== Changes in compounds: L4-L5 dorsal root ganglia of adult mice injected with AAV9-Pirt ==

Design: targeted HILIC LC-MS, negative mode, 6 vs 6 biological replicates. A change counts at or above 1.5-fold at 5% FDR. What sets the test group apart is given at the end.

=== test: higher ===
- Adenosine [7.6×]
- Adenine [6.2×]
- ADP-ribose 2'-phosphate [3.2×]
- Dimethylglycine [2.7×]
- Glucose [2.3×]
- UMP [2.2×]
- GMP [2×]
- Pipecolic acid [1.8×]
- Glycerol 3-phosphate [1.8×]
- NADH [1.6×]
- Glucose 1-phosphate [1.6×]
- Succinic acid [1.6×]

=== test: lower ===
- Kynurenine [2.9×]
- 12(S)-HETE [2.6×]
- Xanthosine [2.4×]
- Citric acid [2.4×]
- Xanthine [1.8×]
- Glucuronic acid [1.8×]
- 13-HODE [1.7×]
- Uracil [1.7×]
- Malic acid [1.6×]

The comparison: PP2Cm conditional knockout vs control. PP2Cm (encoded by Ppm1k) is a mitochondrial phosphatase that activates the branched-chain alpha-keto acid dehydrogenase complex, so its loss impairs breakdown of leucine, isoleucine and valine. It was knocked out in dorsal root ganglion neurons by injecting an AAV9 vector expressing Cre from the sensory-neuron Pirt promoter, while controls received the same vector without Cre. L4–L5 ganglia were collected four weeks later and profiled with a targeted HILIC LC-MS panel in negative ion mode. The study links this knockout to increased glycolytic lactate production and heightened mechanical pain sensitivity.

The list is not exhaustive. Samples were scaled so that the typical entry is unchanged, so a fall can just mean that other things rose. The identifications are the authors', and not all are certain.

Adenosine and adenine show the largest rises, alongside GMP, UMP and NADH, while the TCA intermediates citric and malic acid fall and succinic acid rises. Purine nucleosides can also shift with time between dissection and freezing, so the adenosine signal deserves caution. The Cre is confined to neurons, whereas the ganglia also contain glia and other cells that dilute any neuron-specific change.